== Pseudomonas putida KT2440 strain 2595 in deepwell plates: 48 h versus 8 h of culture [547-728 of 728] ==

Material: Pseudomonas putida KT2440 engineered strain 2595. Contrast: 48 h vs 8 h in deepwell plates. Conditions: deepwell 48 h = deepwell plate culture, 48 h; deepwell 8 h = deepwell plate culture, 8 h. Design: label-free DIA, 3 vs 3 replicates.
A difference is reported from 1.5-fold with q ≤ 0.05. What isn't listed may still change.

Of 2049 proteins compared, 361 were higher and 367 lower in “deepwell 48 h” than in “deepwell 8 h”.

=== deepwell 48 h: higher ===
gene,name,fold change,replicates agreeing
PP_4636,Beta-ketothiolase,1.8x,3/3
PP_5210,"Alcohol dehydrogenase, zinc-containing",1.8x,3/3
acnA,Aconitate hydratase,1.8x,3/3
betB,Betaine aldehyde dehydrogenase,1.8x,3/3
PP_2335,Citrate synthase,1.8x,3/3
PP_3095,"Chaperone-associated ATPase, putative",1.8x,3/3
acsA2,Acetyl-coenzyme A synthetase 2,1.8x,3/3
PP_4975,Long-chain acyl-CoA thioester hydrolase family protein,1.8x,3/3
PP_4314,CENP-V/GFA domain-containing protein,1.8x,3/3
PP_3090,OmpA domain protein,1.8x,3/3
PP_1763,"Oxidoreductase, short chain dehydrogenase/reductase family",1.8x,3/3
ppc,Phosphoenolpyruvate carboxylase,1.8x,3/3
PP_4857,Uncharacterized protein YhjG,1.7x,3/3
PP_3091,ImcF-like family protein,1.7x,3/3
PP_5114,Ribosomal RNA small subunit methyltransferase D,1.7x,3/3
PP_0541,"Acetyltransferase, GNAT family",1.7x,3/3
murC,UDP-N-acetylmuramate--L-alanine ligase,1.7x,3/3
PP_5174,"Efflux membrane fusion protein, RND family",1.7x,3/3
PP_3754,Beta-ketothiolase,1.7x,3/3
murF,UDP-N-acetylmuramoyl-tripeptide--D-alanyl-D-alanine ligase,1.7x,3/3
PP_2140,PasA protein,1.7x,3/3
ldhA,D-lactate dehydrogenase,1.7x,3/3
PP_2947,"Transcriptional regulator MvaT, P16 subunit, putative",1.7x,3/3
mqo3,Probable malate:quinone oxidoreductase 3,1.7x,3/3
PP_5007,Polyhydroxyalkanoate granule-associated protein GA2,1.7x,3/3
PP_1852,"Oxidoreductase, short-chain dehydrogenase/reductase family",1.7x,3/3
PP_0570,"Extracellular protein, putative",1.7x,3/3
PP_4789,"Metal ion transporter, putative",1.7x,3/3
PP_0370,Acyl-CoA dehydrogenase family protein,1.7x,3/3
coq7,3-demethoxyubiquinol 3-hydroxylase,1.7x,3/3
minE,Cell division topological specificity factor,1.7x,3/3
oprI,Outer membrane lipoprotein OprI,1.7x,3/3
PP_5273,"Oxidoreductase, putative",1.7x,3/3
PP_5392,Beta-propeller fold lactonase family protein,1.7x,3/3
pcaB,"3-carboxy-cis,cis-muconate cycloisomerase",1.7x,3/3
pcaD,3-oxoadipate enol-lactone hydrolase,1.7x,3/3
PP_0116,"Lipoprotein, putative",1.7x,3/3
PP_0397,Protein kinase,1.6x,3/3
PP_5120,Aldehyde dehydrogenase,1.6x,3/3
PP_4933,Metal ABC transporter ATPase,1.6x,3/3
ubiG,Ubiquinone biosynthesis O-methyltransferase,1.6x,3/3
PP_2032,"ATPase, putative",1.6x,3/3
PP_3100,Type VI secretion protein,1.6x,3/3
quiC1,3-dehydroshikimate dehydratase,1.6x,3/3
murE,"UDP-N-acetylmuramoyl-L-alanyl-D-glutamate--2,6-diaminopimelate ligase",1.6x,3/3
PP_3443,"Glyceraldehyde-3-phosphate dehydrogenase, putative",1.6x,3/3
PP_3742,Glutathione S-transferase family protein,1.6x,3/3
fleN,Site-determining protein,1.6x,3/3
arcA,Arginine deiminase,1.6x,3/3
PP_0725,TPR domain protein,1.6x,3/3
mnmE,tRNA modification GTPase MnmE,1.6x,3/3
PP_0550,NAD(P)-binding domain-containing protein,1.6x,3/3
prpD,2-methylcitrate dehydratase,1.6x,3/3
PP_0395,Type IV piliation protein,1.6x,3/3
PP_1120,Uncharacterized protein,1.6x,3/3
PP_0576,"Lipoprotein, putative",1.6x,3/3
hemB-1,Delta-aminolevulinic acid dehydratase,1.6x,3/3
hflK,HflK protein,1.6x,3/3
tesB,Acyl-CoA thioesterase II,1.6x,3/3
phaC,Poly(3-hydroxyalkanoate) polymerase 2,1.6x,3/3
PP_0019,Uncharacterized protein,1.6x,3/3
sixA,Phosphohistidine phosphatase SixA,1.6x,3/3
aer-2,Aerotaxis receptor Aer-2,1.6x,3/3
PP_4515,"Transcriptional regulator, MarR family",1.6x,3/3
mcpG,Methyl-accepting chemotaxis protein McpG,1.6x,3/3
PP_5008,Polyhydroxyalkanoate granule-associated protein GA1,1.6x,3/3
csuC,Type 1 pili usher pathway chaperone CsuC,1.6x,3/3
PP_5278,Aldehyde dehydrogenase family protein,1.6x,3/3
PP_4570,Aspartyl/asparaginy/proline hydroxylase domain-containing protein,1.6x,3/3
crc,Catabolite repression control protein,1.6x,3/3
PP_0797,DUF2383 domain-containing protein,1.5x,3/3
PP_3638,"Acyl-CoA dehydrogenase, putative",1.5x,3/3
PP_3088,ImpA N-terminal domain-containing protein,1.5x,3/3
PP_0491,"Formate dehydrogenase, cytochrome b556 subunit",1.5x,3/3
PP_4364,"Anti-sigma F factor antagonist, putative",1.5x,3/3
oprF,Outer membrane protein OprF,1.5x,3/3
PP_5395,N(4)-bis(aminopropyl)spermidine synthase C-terminal domain-containing protein,1.5x,3/3
rlmL,Ribosomal RNA large subunit methyltransferase K/L,1.5x,3/3
der,GTPase Der,1.5x,3/3
PP_5279,(S)-ureidoglycine aminohydrolase cupin domain-containing protein,1.5x,3/3
PP_3092,Type IV / VI secretion system DotU domain-containing protein,1.5x,3/3
arcB,"Ornithine carbamoyltransferase, catabolic",1.5x,3/3
PP_4633,SMc04008-like domain-containing protein,1.5x,3/3
glgP,"Alpha-1,4 glucan phosphorylase",1.5x,3/3
PP_3139,"Glycosyl transferase, group 1 family protein",1.5x,3/3
PP_4054,DUF2934 domain-containing protein,1.5x,3/3
PP_1478,"Xenobiotic reductase, putative",1.5x,3/3
PP_2330,ATP-grasp domain-containing protein,1.5x,3/3
qor-1,Quinone oxidoreductase,1.5x,3/3
PP_4760,"Alcohol dehydrogenase, zinc-containing",1.5x,3/3
PP_5039,DUF924 domain-containing protein,1.5x,3/3
PP_1122,OmpA family protein,1.5x,3/3
PP_4506,Nitroreductase family protein,1.5x,3/3
PP_2336,"Aconitate hydratase, putative",1.5x,3/3
PP_4051,Malto-oligosyltrehalose trehalohydrolase,1.5x,3/3

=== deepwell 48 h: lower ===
gene,name,fold change,replicates agreeing
ruvB,Holliday junction branch migration complex subunit RuvB,1.8x,2/2
bioH,Biotin biosynthesis protein BioH,1.8x,3/3
htpG,Chaperone protein HtpG,1.8x,3/3
cysM,Cysteine synthase,1.8x,3/3
PP_0824,"Phosphate ABC transporter, periplasmic phosphate-binding protein, putative",1.8x,3/3
PP_3383,"Gluconate dehydrogenase, putative",1.8x,3/3
trpC,Indole-3-glycerol phosphate synthase,1.8x,3/3
PP_4283,"Transcriptional regulator, GntR family",1.8x,3/3
xenB,Xenobiotic reductase B,1.8x,3/3
potF-1,"Putrescine ABC transporter, periplasmic putrescine-binding protein",1.7x,3/3
rimM,Ribosome maturation factor RimM,1.7x,3/3
argF,Ornithine carbamoyltransferase,1.7x,3/3
infA,Translation initiation factor IF-1,1.7x,3/3
PP_4362,HPt domain-containing protein,1.7x,3/3
PP_0756,Phospholipid/glycerol acyltransferase domain-containing protein,1.7x,3/3
lon-2,Lon protease,1.7x,3/3
hsdM,"Type I restriction-modification system, M subunit",1.7x,3/3
dxr,1-deoxy-D-xylulose 5-phosphate reductoisomerase,1.7x,3/3
PP_2131,"ABC transporter, ATP-binding protein",1.7x,3/3
oprJ,Outer membrane protein OprJ,1.7x,3/3
estB,Carboxylesterase,1.7x,3/3
PP_1791,"Aldolase/synthase, putative",1.7x,3/3
PP_4849,"DnaK protein, putative",1.7x,3/3
hslV,ATP-dependent protease subunit HslV,1.7x,3/3
PP_0868,"Glycine betaine/carnitine/choline ABC transporter, ATP-binding protein, putative",1.7x,3/3
PP_0658,Homocysteine S-methyltransferase family protein,1.7x,3/3
ispB,Octylprenyl diphosphate synthase,1.7x,3/3
pta,Phosphate acetyltransferase,1.7x,3/3
ccoO-1,"Cytochrome c oxidase, cbb3-type, subunit II",1.7x,3/3
ilvN,"Acetolactate synthase, small subunit",1.7x,3/3
PP_3157,Inositol monophosphatase family protein,1.7x,3/3
pgl,6-phosphogluconolactonase,1.7x,3/3
PP_2928,Saccharopine dehydrogenase,1.7x,3/3
PP_3785,Uncharacterized protein,1.7x,3/3
cysA,Sulfate/thiosulfate import ATP-binding protein CysA,1.7x,3/3
mutS,DNA mismatch repair protein MutS,1.7x,3/3
PP_5378,Cytochrome c family protein,1.6x,3/3
phoB,DNA-binding response regulator PhoB,1.6x,3/3
PP_0596,Beta-alanine--pyruvate transaminase,1.6x,3/3
metXS,Homoserine O-succinyltransferase,1.6x,3/3
PP_0855,Ancillary SecYEG translocon subunit,1.6x,3/3
PP_5090,Cell division protein,1.6x,3/3
PP_5100,dITP/XTP pyrophosphatase,1.6x,3/3
hemN,Coproporphyrinogen-III oxidase,1.6x,3/3
fadD,Long-chain-fatty-acid-CoA ligase,1.6x,3/3
bolA,BolA protein,1.6x,3/3
kdsB,3-deoxy-manno-octulosonate cytidylyltransferase,1.6x,3/3
rlmB,23S rRNA (guanosine-2'-O-)-methyltransferase RlmB,1.6x,3/3
PP_0181,TIGR02647 family protein,1.6x,3/3
metY,O-acetylhomoserine sulfhydrylase,1.6x,3/3
rnc,Ribonuclease 3,1.6x,3/3
PP_0122,DUF2782 domain-containing protein,1.6x,3/3
ccmE,Cytochrome c-type biogenesis protein CcmE,1.6x,3/3
PP_4862,"Oxidoreductase, short chain dehydrogenase/reductase family",1.6x,3/3
rpmG,Large ribosomal subunit protein bL33,1.6x,3/3
dnaJ,Chaperone protein DnaJ,1.6x,3/3
gntP,Gluconate transporter,1.6x,3/3
ompH,Outer membrane protein OmpH,1.6x,3/3
PP_4939,Glycosyltransferase family 2 protein,1.6x,3/3
PP_0299,Uncharacterized protein,1.6x,3/3
trpD,Anthranilate phosphoribosyltransferase,1.6x,3/3
creA,CreA protein,1.6x,3/3
metN1,Methionine import ATP-binding protein MetN 1,1.6x,3/3
PP_3384,Gluconate 2-dehydrogenase gamma subunit,1.6x,3/3
rpsT,Small ribosomal subunit protein bS20,1.6x,3/3
PP_4178,Dienelactone hydrolase family protein,1.6x,3/3
PP_1236,"Glycine cleavage system transcriptional repressor, putative",1.6x,3/3
purH,Bifunctional purine biosynthesis protein PurH,1.6x,3/3
PP_5002,Gamma-butyrobetaine hydroxylase-like N-terminal domain-containing protein,1.6x,3/3
ccoN-1,"Cytochrome c oxidase, cbb3-type, subunit I",1.5x,3/3
PP_0564,DUF2333 family protein,1.5x,3/3
hflX,GTPase HflX,1.5x,3/3
rplY,Large ribosomal subunit protein bL25,1.5x,3/3
prc,Tail-specific protease prc,1.5x,3/3
asd,Aspartate-semialdehyde dehydrogenase,1.5x,3/3
rpmI,Large ribosomal subunit protein bL35,1.5x,3/3
pyrH,Uridylate kinase,1.5x,3/3
rpsP,Small ribosomal subunit protein bS16,1.5x,3/3
purU-2,Formyltetrahydrofolate deformylase,1.5x,3/3
hupN,"DNA-binding protein HU, form N",1.5x,3/3
hpf,Ribosome hibernation promoting factor,1.5x,3/3
era,GTPase Era,1.5x,3/3
trpB,Tryptophan synthase beta chain,1.5x,3/3
PP_2942,Response regulator,1.5x,3/3
nrdA,Ribonucleoside-diphosphate reductase,1.5x,3/3
ilvA-2,L-threonine dehydratase,1.5x,3/3
rpsF,Small ribosomal subunit protein bS6,1.5x,3/3